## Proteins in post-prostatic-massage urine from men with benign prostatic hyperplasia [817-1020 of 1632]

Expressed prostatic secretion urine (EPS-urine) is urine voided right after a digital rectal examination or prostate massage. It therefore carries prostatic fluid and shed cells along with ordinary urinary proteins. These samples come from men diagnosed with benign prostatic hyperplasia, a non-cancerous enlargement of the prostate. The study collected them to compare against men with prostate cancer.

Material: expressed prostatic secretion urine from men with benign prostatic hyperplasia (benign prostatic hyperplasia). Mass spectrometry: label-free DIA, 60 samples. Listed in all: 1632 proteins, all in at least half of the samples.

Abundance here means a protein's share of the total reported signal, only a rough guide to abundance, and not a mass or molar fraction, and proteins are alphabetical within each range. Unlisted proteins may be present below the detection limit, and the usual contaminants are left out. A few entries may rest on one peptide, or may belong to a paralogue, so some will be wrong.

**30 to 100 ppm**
gene	description
ACO1	Cytoplasmic aconitate hydratase
ACP1	Low molecular weight phosphotyrosine protein phosphatase
ACTR3	Actin-related protein 3
ACVR1	Activin receptor type-1
ADARB1	Double-stranded RNA-specific editase 1
ADGRF5	Adhesion G protein-coupled receptor F5
ADGRL3	Adhesion G protein-coupled receptor L3
ADIPOQ	Adiponectin
AHCY	Adenosylhomocysteinase
AKR1B1	Aldo-keto reductase family 1 member B1
AKR7A2	Aflatoxin B1 aldehyde reductase member 2
ALCAM	CD166 antigen
ALDH1A1	Aldehyde dehydrogenase 1A1
ALOX15B	Polyunsaturated fatty acid lipoxygenase ALOX15B
ANXA7	Annexin A7
APLP2	Amyloid beta precursor like protein 2
APOB	Apolipoprotein B-100
ARF4	ADP-ribosylation factor 4
ASL	Argininosuccinate lyase
ATP1A1	Sodium/potassium-transporting ATPase subunit alpha-1
ATP1B1	Sodium/potassium-transporting ATPase subunit beta-1
ATP6V0D1	V-type proton ATPase subunit d 1
ATP6V1A	V-type proton ATPase catalytic subunit A
ATP6V1H	V-type proton ATPase subunit H
BCAS1	Breast carcinoma-amplified sequence 1
BIN1	Myc box-dependent-interacting protein 1
BST2	Bone marrow stromal antigen 2
C8G	Complement component C8 gamma chain
CADM3	Cell adhesion molecule 3
CALB1	Calbindin
CANT1	Soluble calcium-activated nucleotidase 1
CAP1	Adenylyl cyclase-associated protein 1
CAPN7	Calpain-7
CAPNS1	Calpain small subunit 1
CAPS	Calcyphosin
CBR1	Carbonyl reductase [NADPH] 1
CCN1	CCN family member 1
CCT3	T-complex protein 1 subunit gamma
CCT4	T-complex protein 1 subunit delta
CCT7	T-complex protein 1 subunit eta
CCT8	T-complex protein 1 subunit theta
CD300LF	CMRF35-like molecule 1
CD47	Leukocyte surface antigen CD47
CD93	Complement component C1q receptor
CDH19	Cadherin-19
CDH5	Cadherin-5
CHGA	Chromogranin-A
CLEC5A	C-type lectin domain family 5 member A
CLSTN1	Calsyntenin-1
COL17A1	Collagen alpha-1(XVII) chain
CORO1B	Coronin-1B
COTL1	Coactosin-like protein
CPNE3	Copine-3
CPQ	Carboxypeptidase Q
CR1	Complement receptor type 1
CRIM1	Cysteine-rich motor neuron 1 protein
CRYAB	Alpha-crystallin B chain
CRYZ	Quinone oxidoreductase
CSPG5	Chondroitin sulfate proteoglycan 5
CTSG	Cathepsin G
CTSS	Cathepsin S
CXCL16	C-X-C motif chemokine 16
DDC	Aromatic-L-amino-acid decarboxylase
DKK3	Dickkopf-related protein 3
DMBT1	Scavenger receptor cysteine-rich domain-containing protein DMBT1
DSG2	Desmoglein-2
EHD4	EH domain-containing protein 4
EIF5A	Eukaryotic translation initiation factor 5A-1
EML2	Echinoderm microtubule-associated protein-like 2
ENPP2	Autotaxin
EPHA4	Ephrin type-A receptor 4
EPHB2	Ephrin type-B receptor 2
ERP44	Endoplasmic reticulum resident protein 44
FABP1	Fatty acid-binding protein, liver
FCER2	Low affinity immunoglobulin epsilon Fc receptor
FOLH1	Glutamate carboxypeptidase 2
FTCD	Formimidoyltransferase-cyclodeaminase
FZD4	Frizzled-4
GALM	Galactose mutarotase
GASK1B	Golgi-associated kinase 1B
GCSH	Glycine cleavage system H protein, mitochondrial
GDI1	Rab GDP dissociation inhibitor alpha
GPC3	Glypican-3
GPNMB	Transmembrane glycoprotein NMB
GPR180	Integral membrane protein GPR180
GRB2	Growth factor receptor-bound protein 2
HEBP1	Heme-binding protein 1
HEBP2	Heme-binding protein 2
HMCN2	Hemicentin-2
HNRNPA3	Heterogeneous nuclear ribonucleoprotein A3
HSPA4	Heat shock 70 kDa protein 4
IFITM1/IFITM3/IFITM2	Interferon-induced transmembrane protein 1
IGFBP6	Insulin-like growth factor-binding protein 6
IGHV1-2	Immunoglobulin heavy variable 1-2
IGHV3-7	Immunoglobulin heavy variable 3-7
IL2RA	Interleukin-2 receptor subunit alpha
IMPA1	Inositol monophosphatase 1
KIF5C	Kinesin heavy chain isoform 5C
KLK2	Kallikrein-2
LAP3	Cytosol aminopeptidase
LGMN	Legumain
LRRC15	Leucine-rich repeat-containing protein 15
LTA4H	Leukotriene A-4 hydrolase
LTBP3	Latent-transforming growth factor beta-binding protein 3
LYVE1	Lymphatic vessel endothelial hyaluronic acid receptor 1
MAPK1	Mitogen-activated protein kinase 1
MARCKS	Myristoylated alanine-rich C-kinase substrate
MEGF9	Multiple epidermal growth factor-like domains protein 9
MGAT5	Alpha-1,6-mannosylglycoprotein 6-beta-N-acetylglucosaminyltransferase A
MITD1	MIT domain-containing protein 1
MPZL1	Myelin protein zero-like protein 1
MRC1	Macrophage mannose receptor 1
MT1F	Metallothionein-1F
MTPN	Myotrophin
MYH9	Myosin-9
MYOC	Myocilin
NAP1L4	Nucleosome assembly protein 1-like 4
NDRG1	Protein NDRG1
NEO1	Neogenin
NIBAN1	Protein Niban 1
NPDC1	Neural proliferation differentiation and control protein 1
NPNT	Nephronectin
NSFL1C	NSFL1 cofactor p47
NUDT1	Oxidized purine nucleoside triphosphate hydrolase
P4HB	Protein disulfide-isomerase
PAICS	Bifunctional phosphoribosylaminoimidazole carboxylase/phosphoribosylaminoimidazole succinocarboxamide synthetase
PAM	Peptidyl-glycine alpha-amidating monooxygenase
PCBD1	Pterin-4-alpha-carbinolamine dehydratase
PCK1	Phosphoenolpyruvate carboxykinase, cytosolic [GTP]
PGD	6-phosphogluconate dehydrogenase, decarboxylating
PGM1	Phosphoglucomutase-1
PGRMC1	Membrane-associated progesterone receptor component 1
PLEKHB2	Pleckstrin homology domain-containing family B member 2
PLOD3	Multifunctional procollagen lysine hydroxylase and glycosyltransferase LH3
PLXNB2	Plexin-B2
PNP	Purine nucleoside phosphorylase
PPT1	Palmitoyl-protein thioesterase 1
PRKAR2A	cAMP-dependent protein kinase type II-alpha regulatory subunit
PRKCSH	Glucosidase 2 subunit beta
PROM1	Prominin-1
PROS1	Vitamin K-dependent protein S
PSMA7	Proteasome subunit alpha type-7
PTK7	Inactive tyrosine-protein kinase 7
PTMA	Prothymosin alpha
PTPRF	Receptor-type tyrosine-protein phosphatase F
PYGB	Glycogen phosphorylase, brain form
QPRT	Nicotinate-nucleotide pyrophosphorylase [carboxylating]
RAB10	Ras-related protein Rab-10
RAB11A/RAB11B	Ras-related protein Rab-11A
RAB14	Ras-related protein Rab-14
RAB18	Ras-related protein Rab-18
RAB2A	Ras-related protein Rab-2A
RAP1B	Ras-related protein Rap-1b
RDX	Radixin
RIDA	2-iminobutanoate/2-iminopropanoate deaminase
ROR1	Inactive tyrosine-protein kinase transmembrane receptor ROR1
RPS3	Small ribosomal subunit protein uS3
RPSA	Small ribosomal subunit protein uS2
RRAS	Ras-related protein R-Ras
SCARB2	Lysosome membrane protein 2
SCUBE1	Signal peptide, CUB and EGF-like domain-containing protein 1
SDF4	45 kDa calcium-binding protein
SEMA4B	Semaphorin-4B
SEMG2	Semenogelin-2
SERPINB1	Leukocyte elastase inhibitor
SERPINB6	Serpin B6
SEZ6L2	Seizure 6-like protein 2
SHISA7	Protein shisa-7
SHMT1	Serine hydroxymethyltransferase, cytosolic
SLC12A1	Solute carrier family 12 member 1
SLC2A5	Solute carrier family 2, facilitated glucose transporter member 5
SLC44A4	Choline transporter-like protein 4
SLC5A2	Sodium/glucose cotransporter 2
SMIM24	Small integral membrane protein 24
SMPDL3A	Cyclic GMP-AMP phosphodiesterase SMPDL3A
SNAP23	Synaptosomal-associated protein 23
SPOCK1	Testican-1
SPRING1	SREBP regulating gene protein
STAB2	Stabilin-2
STARD10	START domain-containing protein 10
STC1	Stanniocalcin-1
STIP1	Stress-induced-phosphoprotein 1
TAGLN2	Transgelin-2
TBCA	Tubulin-specific chaperone A
TCP1	T-complex protein 1 subunit alpha
TGFBR2	TGF-beta receptor type-2
THAP4	Peroxynitrite isomerase THAP4
TM4SF1	Transmembrane 4 L6 family member 1
TMEM25	Transmembrane protein 25
TSG101	Tumor susceptibility gene 101 protein
TWF1	Twinfilin-1
TXNDC17	Thioredoxin domain-containing protein 17
UCHL3	Ubiquitin carboxyl-terminal hydrolase isozyme L3
UGP2	UTP--glucose-1-phosphate uridylyltransferase
UPK1A	Uroplakin-1a
VCAN	Versican core protein
VCL	Vinculin
VCP	Transitional endoplasmic reticulum ATPase
VIL1	Villin-1
VIM	Vimentin
VNN1	Pantetheinase
VPS28	Vacuolar protein sorting-associated protein 28 homolog
VSIG2	V-set and immunoglobulin domain-containing protein 2
VWF	von Willebrand factor